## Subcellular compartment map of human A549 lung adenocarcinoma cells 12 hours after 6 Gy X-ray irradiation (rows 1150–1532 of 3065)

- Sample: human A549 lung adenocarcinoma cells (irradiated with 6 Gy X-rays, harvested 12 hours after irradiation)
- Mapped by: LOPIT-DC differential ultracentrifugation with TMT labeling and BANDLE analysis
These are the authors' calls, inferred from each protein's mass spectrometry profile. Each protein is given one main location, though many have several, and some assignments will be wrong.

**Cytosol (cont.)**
- SCLY
- SCRN1
- SCRN2
- SCRN3
- SDSL
- SEC14L2
- SEC16A
- SERPINB1
- SERPINB6
- SERPINB9
- SET
- SETD7 [UniProt's location: nucleus and chromosome]
- SFN
- SGTA
- SH3BGRL
- SH3BGRL3
- SH3GL1
- SHC1
- SHMT1
- SHPK
- SHTN1
- SIRT1
- SKP1
- SLC11A2 [UniProt's location: early endosome membrane and apical cell membrane]
- SLC4A1AP
- SLK
- SMAP
- SMOX
- SMS
- SMYD5
- SNX1 [UniProt's location: endosome membrane and Golgi]
- SNX12 [UniProt's location: membrane]
- SNX15
- SNX18
- SORBS3
- SORD [UniProt's location: mitochondrion and cell projection]
- SPAG7 [UniProt's location: nucleus]
- SPAG9
- SPR
- SQSTM1
- SRA1
- SRI
- SRM
- SRRM2 [UniProt's location: nucleus]
- SRSF2 [UniProt's location: nucleus and nucleoplasm]
- SRXN1
- SSB [UniProt's location: nucleus]
- SSH1
- SSH3
- SSU72
- ST13
- STAMBP
- STAT1
- STAT3
- STAT5B
- STIP1
- STK24
- STK26
- STK39
- STK4
- STMN1
- STRN
- STRN4
- STUB1
- STXBP4
- SUB1 [UniProt's location: nucleus]
- SUGT1
- SULT1A3
- SUPT4H1 [UniProt's location: nucleus]
- SUPT5H [UniProt's location: nucleus]
- SZRD1
- TAF7 [UniProt's location: nucleus]
- TAGLN
- TAGLN2
- TALDO1
- TARS1
- TATDN1 [UniProt's location: nucleus]
- TAX1BP3
- TBC1D13
- TBC1D15
- TBC1D17
- TBC1D4
- TBC1D9B [UniProt's location: membrane]
- TBCA
- TBCB
- TBCC
- TBCD
- TBCE
- TCEAL3 [UniProt's location: nucleus]
- TCEAL4 [UniProt's location: nucleus]
- TCP11L1
- TDP2
- TES
- TESC
- TFG [UniProt's location: endoplasmic reticulum]
- TGFB1I1
- TGM2
- THADA
- THOP1
- THUMPD1
- THUMPD3
- TIGAR
- TIPRL
- TJAP1 [UniProt's location: Golgi and cell junction]
- TKFC
- TKT
- TLN1
- TMOD3
- TMSB10
- TMSB4X
- TNFRSF12A [UniProt's location: membrane]
- TNPO1
- TNPO3
- TNS3 [UniProt's location: cell junction and focal adhesion]
- TOM1
- TOM1L2
- TP53I3
- TP53RK
- TPD52
- TPD52L2
- TPI1
- TPM1
- TPM2
- TPM3
- TPM4
- TRAF2
- TRAPPC2B
- TRIM16
- TRIM21
- TRIM38
- TRIM47
- TRIM65
- TRIP13
- TRIP6
- TRMT1
- TRMT10A [UniProt's location: nucleus and nucleolus]
- TRMT5
- TRMT6 [UniProt's location: nucleus]
- TRMT61A [UniProt's location: nucleus]
- TRNT1
- TSC22D1
- TSEN15 [UniProt's location: nucleus and nucleolus]
- TSEN2 [UniProt's location: nucleus and nucleolus]
- TSEN34 [UniProt's location: nucleus and nucleolus]
- TSEN54 [UniProt's location: nucleus and nucleolus]
- TSN
- TSNAX
- TSR2
- TTC1
- TTC27
- TTC28
- TTC4
- TTC9C
- TTLL12
- TUBA1A
- TUBA1C
- TUBA4A
- TUBAL3
- TUBB
- TUBB2A
- TUBB3
- TUBB4A
- TUBB4B
- TUBB6
- TWF1
- TWF2
- TXNDC17
- TXNRD1
- TYMP
- TYSND1 [UniProt's location: peroxisome]
- UBA1
- UBA2
- UBA3
- UBA5
- UBA6
- UBE2D1
- UBE2D2
- UBE2E2
- UBE2F
- UBE2G1
- UBE2H
- UBE2K
- UBE2L3
- UBE2M
- UBE2N
- UBE2O
- UBE2R2
- UBE2V1 [UniProt's location: nucleus]
- UBE2V2
- UBE2Z
- UBE4B
- UBFD1
- UBL4A
- UBL7
- UBLCP1 [UniProt's location: nucleus]
- UBQLN1
- UBQLN2
- UBQLN4
- UBR2 [UniProt's location: nucleus and chromosome]
- UBR5
- UBR7
- UBXN1
- UBXN6
- UBXN7 [UniProt's location: nucleus]
- UCHL1
- UCHL3
- UCK2
- UEVLD
- UFC1
- UFM1
- UGDH
- UGGT2 [UniProt's location: endoplasmic reticulum]
- UGP2
- UMAD1
- UMPS
- UNC45A
- URM1
- UROD
- USO1
- USP11
- USP15
- USP24
- USP25
- USP34
- USP47
- USP5
- USP7
- USP9X
- VAV2
- VBP1
- VCL
- VCP
- VCPIP1
- VPS13D
- VPS26A
- VPS29
- VPS37A [UniProt's location: late endosome membrane and nucleus]
- VPS4A
- VPS4B [UniProt's location: late endosome membrane]
- VTA1
- WARS1
- WASH2P
- WASH6P [UniProt's location: early endosome membrane and recycling endosome membrane]
- WASHC2A [UniProt's location: early endosome membrane and cell membrane]
- WASHC2C [UniProt's location: early endosome membrane and cell membrane]
- WASHC3 [UniProt's location: early endosome]
- WBP2
- WBP4 [UniProt's location: nucleus]
- WDHD1 [UniProt's location: nucleus and nucleoplasm]
- WDR1
- WDR26
- WDR4 [UniProt's location: nucleus and chromosome]
- WDR44
- WDR55
- WDR6
- WDR77
- WDR81
- WNK1
- WRAP53 [UniProt's location: nucleus and cajal body]
- WRNIP1
- WWC1
- XIAP
- XPNPEP1
- XPNPEP3
- XPO1
- XPO4
- XPO5
- XPO7
- XPOT
- YAP1
- YARS1
- YJU2 [UniProt's location: nucleus]
- YWHAB
- YWHAE
- YWHAG
- YWHAH
- YWHAQ
- YWHAZ
- ZC3HC1 [UniProt's location: nucleus]
- ZFAND2B [UniProt's location: endoplasmic reticulum]
- ZFAND6
- ZFP36L1
- ZFYVE16
- ZFYVE19
- ZNF428
- ZNRD2
- ZPR1
- ZRANB2 [UniProt's location: nucleus]
- ZYX

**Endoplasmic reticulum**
- ABCA3 [UniProt's location: endosome and multivesicular body membrane]
- ABHD12
- ACAD11 [UniProt's location: peroxisome and mitochondrion]
- ACSL3
- ADAM17 [UniProt's location: cell membrane]
- ADCY3 [UniProt's location: cell membrane and cytoplasm]
- ADPGK [UniProt's location: secreted]
- AGPAT1
- AGPAT3
- AGR2
- AGRN [UniProt's location: secreted and extracellular space]
- ALCAM [UniProt's location: cell membrane and cell projection]
- ALDH3A2
- ALG1
- ALG2
- ALG5
- ALG9
- AMFR
- ANKLE2
- ANO10 [UniProt's location: cell membrane]
- APLP2 [UniProt's location: cell membrane and nucleus]
- APMAP
- APP
- ARF6 [UniProt's location: cytoplasm and cytosol]
- ARFGAP1 [UniProt's location: cytoplasm and Golgi]
- ARFGAP2 [UniProt's location: cytoplasm and Golgi]
- ARFGAP3 [UniProt's location: cytoplasm and Golgi]
- ARSL [UniProt's location: Golgi]
- ARV1
- ATP13A1
- ATP2A2
- ATP6AP1
- ATP6AP2
- ATP6V0C [UniProt's location: cytoplasmic vesicle and clathrin-coated vesicle membrane]
- ATP6V1F [UniProt's location: cytoplasmic vesicle and secretory vesicle]
- AUP1
- B3GLCT
- BCAP31
- BMPER [UniProt's location: secreted]
- BOD1 [UniProt's location: cytoplasm and cytoskeleton]
- BORCS5 [UniProt's location: lysosome]
- BORCS6 [UniProt's location: lysosome]
- BORCS7 [UniProt's location: lysosome]
- BORCS8 [UniProt's location: lysosome]
- BSCL2
- C18orf32
- CALR
- CALU
- CAMLG
- CANX
- CCDC134
- CCDC47
- CCN1 [UniProt's location: secreted]
- CCN2 [UniProt's location: secreted and extracellular space]
- CCPG1 [UniProt's location: cytoplasmic granule membrane]
- CCZ1B [UniProt's location: lysosome]
- CD63 [UniProt's location: cell membrane and lysosome]
- CDC42EP4 [UniProt's location: endomembrane system and cytoplasm]
- CDH1 [UniProt's location: cell junction and adherens junction]
- CDH4 [UniProt's location: cell membrane]
- CDIPT
- CDK5RAP3
- CDKAL1
- CDS2
- CEPT1
- CERS2
- CERS6
- CES1
- CES2
- CHMP7 [UniProt's location: cytoplasm and nucleus]
- CHP1
- CISD2
- CKAP4
- CLCC1
- CLCN7 [UniProt's location: lysosome]
- CLGN
- CLPTM1
- CLPTM1L
- CLU
- CNPY2
- CNPY3
- CNPY4 [UniProt's location: secreted]
- CNST [UniProt's location: cell membrane and Golgi]
- CNTNAP1
- COL12A1 [UniProt's location: secreted and extracellular space]
- COL18A1 [UniProt's location: secreted and extracellular space]
- COL4A2 [UniProt's location: secreted and extracellular space]
- COL5A2 [UniProt's location: secreted and extracellular space]
- COL6A1 [UniProt's location: secreted and extracellular space]
- COL7A1 [UniProt's location: secreted and extracellular space]
- COLGALT1
- COMT [UniProt's location: cytoplasm and cell membrane]
- CRELD1
- CRELD2